Title: Rap1 GTPase-GDP dissociation stimulator 1 (RAP1GDS1) in Homo sapiens [P52306] (entries 1 to 294 of 882)

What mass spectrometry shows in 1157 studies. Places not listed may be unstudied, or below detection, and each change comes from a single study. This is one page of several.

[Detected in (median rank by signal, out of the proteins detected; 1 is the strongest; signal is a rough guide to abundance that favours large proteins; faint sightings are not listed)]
- lung microvascular endothelial cells: #160 of 4600 (1 study)
- premotor cortex: #170 of 3700 (1 study)
- hippocampal graft (Homo sapiens with Mus musculus): #320 of 7600 (1 study)
- MRC-5 cells (Homo sapiens with Simian adenovirus Y25 with Severe acute respiratory syndrome coronavirus 2): #400 of 5900 (1 study)
- mammary xenograft tumor (Homo sapiens with Mus musculus): #550 of 8100 (1 study)
- cultured breast cell line: #510 of 6900 (1 study)
- temporal cortex: #430 of 4800 (2 studies, 400 to 460)
- mesangial cells: #520 of 6800 (1 study)
- MOLT-4 cells: #490 of 5600 (2 studies, 370 to 620)
- LGG275 astrocytoma cells: #500 of 5300 (1 study)
- LM2 cells: #620 of 7400 (1 study)
- OCI-Ly1 cells: #640 of 7900 (1 study)
- NALM-6 cells: #660 of 8100 (1 study)
- MDA-MB-231-LM2 cells: #570 of 5600 (1 study)
- HFFF-TERT fibroblasts (Homo sapiens with human cytomegalovirus): #600 of 5800 (1 study)
- HEK293T cells (Homo sapiens with Severe acute respiratory syndrome coronavirus 2): #570 of 5200 (1 study)
- brainstem: #500 of 4000 (1 study)
- cerebral cortex: #590 of 5500 (5 studies, 330 to 1800)
- A431/CCKBR cells: #470 of 3500 (1 study)
- frontal cortex: #480 of 3500 (6 studies, 380 to 720)
- HFFF2 cells: #660 of 6700 (1 study)
- cortical organoids: #570 of 4900 (4 studies, 450 to 1000)
- 1BR3-hTERT cells: #710 of 7400 (1 study)
- induced neurons: #640 of 5900 (5 studies, 350 to 970)
- MRC-5 cells: #580 of 4700 (2 studies, 400 to 770)
- dorsolateral prefrontal cortex: #450 of 2800 (1 study)
- NB1 cells: #780 of 8300 (2 studies, 540 to 1000)
- Jurkat cells: #660 of 5600 (19 studies, middle half 480 to 880)
- iPSC-derived neuronal cells: #770 of 7600 (1 study)
- JJN-3 cells: #810 of 8400 (1 study)
- mammary epithelial and breast cancer cell lines: #580 of 4300 (1 study)
- hippocampus: #580 of 4100 (3 studies, 390 to 600)
- IMR-90 cells: #780 of 7500 (1 study)
- cancer-associated fibroblasts: #750 of 6700 (2 studies, 300 to 1200)
- medulla oblongata: #500 of 2900 (1 study)
- fibroblasts (Homo sapiens with Murine respirovirus): #790 of 7300 (1 study)
- hTERT RPE-1 cells: #780 of 7100 (3 studies, 690 to 1200)
- OKF6/TERT1 cells: #600 of 4100 (1 study)
- dentate gyrus: #660 of 4900 (1 study)
- substantia nigra: #540 of 3200 (4 studies, 380 to 570)
- MCF7 and T47D cells: #810 of 7400 (1 study)
- lymphoma cell lines: #900 of 9100 (1 study)
- HFFF-TERT fibroblasts: #790 of 6900 (2 studies, 780 to 790)
- tumor pericytes: #710 of 5600 (1 study)
- mesenchymal stem cells: #750 of 6300 (3 studies, 710 to 1100)
- iPSC-derived dopaminergic neurons: #890 of 8800 (1 study)
- white matter: #430 of 2000 (6 studies, 320 to 940)
- BJ-5ta cells: #780 of 6400 (1 study)
- ovarian clear cell carcinoma cells: #760 of 6100 (1 study)
- olfactory neuroepithelial cells: #530 of 2900 (1 study)
- Tig120 fibroblasts: #580 of 3500 (1 study)
- HBEC3-KT cells: #670 of 4600 (1 study)
- osteoblasts: #840 of 7100 (1 study)
- SK-BR-3 cells: #750 of 5600 (3 studies, 640 to 1900)
- brain: #690 of 4700 (5 studies, 340 to 1500)
- HFFF-TERT fibroblasts (Homo sapiens with Vaccinia virus): #840 of 6900 (2 studies)
- iPSC-derived astrocytes (Homo sapiens with JC polyomavirus): #880 of 7600 (1 study)
- CCRF-CEM cells: #610 of 3600 (1 study)
- WaGa cells (Homo sapiens with Merkel cell polyomavirus): #650 of 4200 (1 study)
- bone marrow stromal stem cells: #610 of 3700 (1 study)
- iPSC-derived neural cells: #930 of 8300 (1 study)
- placenta barrier model: #850 of 7000 (1 study)
- meibomian gland carcinoma cells: #630 of 3800 (1 study)
- iPSC-derived myoblasts: #780 of 5700 (1 study)
- PEER cells: #600 of 3400 (1 study)
- pericytes (Homo sapiens with Human immunodeficiency virus 1 with Severe acute respiratory syndrome coronavirus 2): #830 of 6500 (1 study)
- dental pulp stem cells: #680 of 4400 (1 study)
- GSC456 glioblastoma stem cells: #880 of 7000 (1 study)
- kidney tubular epithelial cells: #1000 of 9200 (1 study)
- ALL-SIL cells: #600 of 3300 (1 study)
- differentiated neural progenitor cells: #820 of 5900 (1 study)
- KARPAS-45 cells: #620 of 3400 (1 study)
- PL-21 cells: #810 of 5700 (1 study)
- myocardium: #830 of 6000 (1 study)
- A549 cells (Homo sapiens with Simian adenovirus Y25 with Severe acute respiratory syndrome coronavirus 2): #860 of 6400 (1 study)
- blood platelets: #550 of 2600 (4 studies, 460 to 690)
- olfactory bulb: #600 of 3000 (2 studies, 250 to 940)
- pericytes (Homo sapiens with Severe acute respiratory syndrome coronavirus 2): #880 of 6500 (1 study)
- endothelial cells: #720 of 4300 (1 study)
- SKM-1 cells: #850 of 6000 (1 study)
- cerebellum: #670 of 3700 (5 studies, 320 to 920)
- LOUCY cells: #670 of 3600 (1 study)
- urothelial cells (Homo sapiens with BK polyomavirus): #960 of 7500 (1 study)
- 1321N1 cells: #1200 of 11000 (1 study)
- cholangiocytes: #970 of 7500 (1 study)
- occipital cortex: #690 of 3800 (1 study)
- ME-1 cells: #850 of 5800 (1 study)
- THP-1 macrophages (Homo sapiens with Vaccinia virus): #960 of 7200 (1 study)
- HPB-ALL cells: #650 of 3200 (1 study)
- temporal lobe: #710 of 3800 (1 study)
- urothelial cells: #1000 of 7500 (1 study)
- osteosarcoma cells: #980 of 7100 (1 study)
- retina: #760 of 4100 (2 studies, 300 to 1200)
- OCI-AML5 cells: #920 of 5900 (1 study)
- parietal cortex: #720 of 3700 (1 study)
- EOL-1 cells: #910 of 5900 (1 study)
- bronchial epithelial cells (Homo sapiens with Severe acute respiratory syndrome-related coronavirus): #890 of 5400 (1 study)
- lentoid bodies: #1100 of 8700 (1 study)
- myoblasts: #630 of 2700 (2 studies, 480 to 770)
- U-87 MG cells: #1100 of 7400 (3 studies, 1000 to 2300)
- SET-2 cells: #940 of 5900 (1 study)
- TEX cells: #1000 of 6800 (1 study)
- bronchial epithelial cells (Homo sapiens with Severe acute respiratory syndrome coronavirus 2): #900 of 5400 (1 study)
- bronchial epithelial cells: #750 of 3700 (3 studies, 700 to 2000)
- MOLT-16 cells: #720 of 3400 (1 study)
- SNU-C5 cells (Homo sapiens with Escherichia coli): #1200 of 9100 (1 study)
- LS180 cells: #1300 of 11000 (1 study)
- bone marrow mesenchymal stem cells: #920 of 5500 (2 studies, 710 to 1100)
- organotypic epidermis: #1000 of 6700 (1 study)
- THP-1 macrophages: #880 of 4800 (8 studies, middle half 800 to 1100)
- SW1990 cells: #1100 of 7000 (1 study)
- dermal microvascular endothelial cells: #1000 of 6700 (2 studies, 510 to 1600)
- THP-1 cells (Homo sapiens with Mycobacterium marinum): #700 of 3100 (1 study)
- MEL202 R625G-DEG cells: #1100 of 7900 (1 study)
- PeTa cells: #780 of 3700 (1 study)
- KG-1a cells: #1000 of 6000 (1 study)
- midbrain organoids: #860 of 4400 (2 studies, 420 to 1300)
- BJ fibroblasts: #650 of 2500 (1 study)
- fibroblasts (Homo sapiens with human cytomegalovirus): #1100 of 6600 (1 study)
- SD-1 cells: #980 of 5700 (1 study)
- Merkel cell carcinoma xenograft tumor (Homo sapiens with Mus musculus): #1400 of 11000 (1 study)
- testis: #1000 of 5700 (1 study)
- Burkitt lymphoma tumor: #920 of 4900 (1 study)
- bone marrow plasma cells: #1000 of 5900 (1 study)
- P12-ICHIKAWA cells: #760 of 3300 (1 study)
- neuroepithelial stem cells: #760 of 3200 (1 study)
- pleura: #990 of 5500 (1 study)
- skin-derived mast cells: #850 of 4100 (1 study)
- Mono-Mac-6 cells: #1000 of 6000 (1 study)
- Hs68 cells: #450 of 1200 (1 study)
- coronary artery smooth muscle cells: #810 of 3600 (2 studies, 790 to 820)
- N/TERT keratinocytes: #920 of 4700 (1 study)
- SGBS preadipocytes: #690 of 2600 (1 study)
- Ewing sarcoma cells: #1200 of 7300 (1 study)
- medulloblastoma: #1200 of 7700 (2 studies, 1100 to 1300)
- entorhinal cortex: #950 of 4800 (1 study)
- MO3.13 cells: #770 of 3200 (1 study)
- CD34+ bone marrow cells: #880 of 4100 (1 study)
- D283 Med cells: #1400 of 9600 (1 study)
- AMO-1 cells: #1000 of 5300 (1 study)
- HGEK-16 gingival keratinocytes (Homo sapiens with Aggregatibacter aphrophilus): #800 of 3300 (1 study)
- MM6 cells: #1100 of 5900 (1 study)
- high-grade glioma: #950 of 4600 (1 study)
- SIG-M5 cells: #1100 of 5800 (1 study)
- SNU-C5 cells: #1300 of 8000 (1 study)
- SK-MEL-28 cells: #1500 of 11000 (1 study)
- HFFF2 cells (Homo sapiens with Human betaherpesvirus 5): #1200 of 6800 (1 study)
- dermal lymphatic endothelial cells: #960 of 4600 (1 study)
- BLM cells: #1200 of 7700 (1 study)
- skin fibroblasts: #920 of 4100 (7 studies, 760 to 2800)
- hESC-derived organoids: #1200 of 7200 (1 study)
- brain endothelial cells: #1300 of 8500 (1 study)
- sensorimotor cortex: #820 of 3200 (1 study)
- UT-7 cells: #1100 of 5900 (1 study)
- myoblasts (Homo sapiens with Zika virus): #830 of 3300 (1 study)
- medulloblastoma tumor: #1300 of 8300 (1 study)
- JeKo-1 cells: #1100 of 5500 (1 study)
- HGEK-16 gingival keratinocytes (Homo sapiens with Aggregatibacter aphrophilus with Aggregatibacter actinomycetemcomitans): #840 of 3300 (1 study)
- kidney endothelial cells: #1300 of 8500 (1 study)
- pericytes: #1200 of 6500 (1 study)
- ML-2 cells: #1100 of 5800 (1 study)
- KBM-7 cells: #1300 of 7500 (1 study)
- low-grade serous ovarian cancer cells: #860 of 3400 (1 study)
- HGEK-16 gingival keratinocytes: #820 of 3100 (1 study)
- A375R cells: #1100 of 5600 (1 study)
- trigeminal ganglion: #710 of 2300 (1 study)
- lung endothelial cells: #1400 of 8500 (1 study)
- MV4-11 cells: #1200 of 6300 (6 studies, 940 to 1600)
- glioblastoma tumor: #840 of 3100 (1 study)
- HEL92.1.7 cells: #1100 of 5800 (1 study)
- 92-1 cells: #820 of 2900 (1 study)
- SK-OV-3 cells: #1000 of 4400 (4 studies, 750 to 1500)
- A1847 cells: #1000 of 4400 (1 study)
- cardiac endothelial cells: #1400 of 8400 (1 study)
- retinal pigment epithelium: #1300 of 7100 (1 study)
- OCI-AML2 cells: #1100 of 5200 (2 studies)
- liver endothelial cells: #1400 of 8400 (1 study)
- SK-N-BE(2) cells: #1200 of 6600 (2 studies, 960 to 1500)
- A2780 cells: #1300 of 7300 (3 studies, 820 to 1700)
- neuroblastoma cells: #940 of 3800 (1 study)
- pancreatic stellate cells: #810 of 2800 (2 studies, 730 to 880)
- RS4;11 cells: #1200 of 5800 (1 study)
- SU-DIPGXIII cells: #790 of 2600 (1 study)
- bone marrow stromal cells: #820 of 2800 (2 studies, 610 to 1000)
- SUP-T1 cells: #800 of 2700 (2 studies, 490 to 1100)
- WM239A cells: #1300 of 7200 (1 study)
- Panc 10.05 cells: #1100 of 5500 (1 study)
- middle temporal gyrus: #890 of 3200 (1 study)
- anterior lens capsule: #1200 of 5500 (1 study)
- renal proximal tubular epithelial cells (Homo sapiens with BK polyomavirus): #1400 of 7500 (1 study)
- HSB-2 cells: #900 of 3300 (1 study)
- DU145 cells: #1200 of 6200 (2 studies, 1200 to 1300)
- pluripotent stem cell-derived neurons: #1000 of 4100 (1 study)
- CD4+ CAR-T cells: #1100 of 5100 (1 study)
- KGN cells: #1000 of 4100 (3 studies, 990 to 1200)
- iPSC-derived midbrain dopaminergic neurons: #1300 of 6800 (2 studies, 900 to 1700)
- brain microvascular endothelial cells: #1100 of 4900 (5 studies, 1000 to 1500)
- HUVEC: #1300 of 6300 (6 studies, 860 to 3100)
- exocrine pancreas parenchyma: #1200 of 5900 (1 study)
- cervical squamous cell carcinoma cells: #1300 of 6300 (1 study)
- endothelial colony forming cells: #1500 of 8300 (1 study)
- blood: #930 of 3400 (1 study)
- umbilical cord blood: #750 of 2200 (1 study)
- blood outgrowth endothelial cells: #1500 of 8300 (1 study)
- internal thoracic artery endothelial cells: #880 of 3000 (1 study)
- SKOV3-IP1 cells: #1300 of 6300 (1 study)
- head and neck squamous cell carcinoma tumor: #1500 of 9200 (1 study)
- LNCaP AI cells: #1300 of 6700 (1 study)
- HGEK-16 gingival keratinocytes (Homo sapiens with Aggregatibacter actinomycetemcomitans): #930 of 3300 (1 study)
- platelets: #930 of 3300 (6 studies, 500 to 1400)
- PLB-985 cells: #1200 of 5900 (1 study)
- OVCAR-8 cells: #1300 of 6300 (2 studies, 700 to 1900)
- cancer cell lines: #1400 of 6900 (2 studies, 940 to 1800)
- giant cell tumor of bone cells: #1400 of 7000 (1 study)
- OECM-1 cells: #1300 of 6700 (1 study)
- renal proximal tubular epithelial cells: #1400 of 7500 (1 study)
- SiHa cells (Homo sapiens with Human papillomavirus type 16): #1000 of 3900 (1 study)
- RC-K8 cells: #1500 of 7800 (1 study)
- MOLM-13 cells: #1100 of 4800 (4 studies, 790 to 1700)
- RPTEC/TERT1 cells: #960 of 3300 (2 studies, 940 to 980)
- limbal epithelial stem cells: #1100 of 4100 (1 study)
- WI-38 cells: #840 of 2500 (1 study)
- synovial fibroblasts: #1100 of 4100 (2 studies, 1000 to 1100)
- aortic endothelial cells: #1300 of 6100 (2 studies, 1200 to 1400)
- BT40 cells: #1100 of 4600 (1 study)
- HFF-1 cells (Homo sapiens with Human betaherpesvirus 5): #1200 of 5100 (1 study)
- bone marrow mesenchymal stromal cells: #1200 of 4800 (2 studies, 490 to 1900)
- activated CD4+ T cells: #990 of 3400 (1 study)
- HPAC cells: #1100 of 4300 (2 studies, 950 to 1300)
- SH-SY5Y cells: #1400 of 7100 (15 studies, middle half 1200 to 1900)
- NCI-H929 cells: #1600 of 8500 (1 study)
- HFF-1 cells: #1200 of 4700 (4 studies, 1000 to 1400)
- induced regulatory T cells: #1000 of 3500 (1 study)
- keratinocytes: #1100 of 4100 (6 studies, 660 to 2100)
- telencephalic organoids: #1300 of 5900 (1 study)
- HLE-B3 cells: #1200 of 4600 (1 study)
- HL-60 cells: #1200 of 4800 (4 studies, 820 to 1700)
- A549-hACE2 cells (Homo sapiens with Severe acute respiratory syndrome coronavirus 2): #1400 of 6700 (1 study)
- intestinal epithelial cell monolayers: #1300 of 5500 (1 study)
- trophectoderm stem cells: #950 of 3000 (1 study)
- double-positive cells: #1300 of 5800 (1 study)
- prefrontal cortex: #710 of 1600 (3 studies, 480 to 970)
- synovial membrane: #1500 of 7000 (1 study)
- MFM223 and MDA-MB-231 cells: #1500 of 6900 (1 study)
- HFFF-TERT fibroblasts (Homo sapiens with Human betaherpesvirus 5): #1500 of 7000 (2 studies, 940 to 2000)
- myotubes: #1000 of 3500 (2 studies, 470 to 1600)
- gingival fibroblasts (Homo sapiens with Human alphaherpesvirus 1): #1300 of 5200 (1 study)
- CD34+ hematopoietic stem/progenitor cells: #1500 of 7000 (1 study)
- OV81.2 cells: #1500 of 7200 (1 study)
- ARPE-19 cells: #1400 of 6600 (2 studies, 1200 to 1700)
- BxPC-3 cells: #1000 of 3400 (2 studies)
- stem cell-derived islets: #1200 of 4700 (1 study)
- AML cells: #1400 of 5800 (4 studies, 700 to 2100)
- neural progenitor cells: #1300 of 5700 (5 studies, 960 to 2600)
- dermal fibroblasts: #1300 of 5700 (9 studies, middle half 1100 to 2700)
- A673 cells: #1400 of 5900 (2 studies, 1100 to 1700)
- AML blasts: #1300 of 5800 (2 studies, 1100 to 1600)
- HCCLM3 cells: #1400 of 5800 (1 study)
- memory T cells: #1300 of 5500 (1 study)
- MKL-1 cells (Homo sapiens with Merkel cell polyomavirus): #1100 of 3900 (1 study)
- MDA-MB-231 cells: #1200 of 4700 (35 studies, middle half 1000 to 1700)
- AsPC-1 cells: #1300 of 5300 (2 studies, 1200 to 1500)
- BE(2)-C cells: #1300 of 5400 (2 studies, 1100 to 1600)
- OCI-AML3 cells: #1200 of 4300 (3 studies, 1000 to 1500)
- granulosa cells: #1100 of 4000 (4 studies, 650 to 1600)
- iPSC-derived retinal pigment epithelium: #1600 of 7600 (1 study)
- A549-hACE2 cells: #1500 of 6700 (1 study)
- SK-MEL-147 cells: #1600 of 8000 (1 study)
- cerebellar cortex: #700 of 1500 (1 study)
- A549-ACE2 cells (Homo sapiens with Severe acute respiratory syndrome coronavirus 2): #1400 of 5700 (3 studies, 900 to 2500)
- melanoma: #1600 of 7300 (3 studies, 1100 to 3100)
- RPE1 cells: #1100 of 3800 (4 studies, 730 to 1500)
- pancreatic cancer cells: #1500 of 6300 (3 studies, 360 to 1800)
- GP2d cells: #1500 of 6200 (1 study)
- SUM159PT cells: #1400 of 5600 (5 studies, 870 to 1900)
- U1 cells (Homo sapiens with Human immunodeficiency virus 1): #1500 of 6400 (1 study)
- U937 cells: #1400 of 5400 (6 studies, 1000 to 1800)
- SQ20B cells: #1100 of 3200 (1 study)
- THP-1 cells: #1300 of 4600 (18 studies, middle half 810 to 1700)
- skin organoid epidermis: #1600 of 7100 (1 study)
- microglia: #1600 of 7200 (1 study)
- cortical neurons: #880 of 2200 (1 study)
- UPMD2 cells: #1100 of 3200 (1 study)
- cerebral organoids: #1400 of 5700 (8 studies, middle half 1100 to 1600)
- A549-ACE2 cells: #1400 of 5700 (3 studies, 1000 to 2600)
- KURAMOCHI cells: #1400 of 5100 (1 study)
- menstrual blood-derived mesenchymal stem cells: #680 of 1300 (1 study)
- SK-N-BE(2) cells (Homo sapiens with Human alphaherpesvirus 3): #1400 of 5600 (1 study)
- neurons: #1400 of 5800 (1 study)
- motor cortex: #1000 of 3000 (1 study)
- MDA-MB-468 cells: #1400 of 5600 (5 studies, 880 to 2000)
- TT cells: #1700 of 8100 (1 study)
- UPMM2 cells: #1000 of 3000 (1 study)
- IMR-32 cells: #1100 of 3200 (1 study)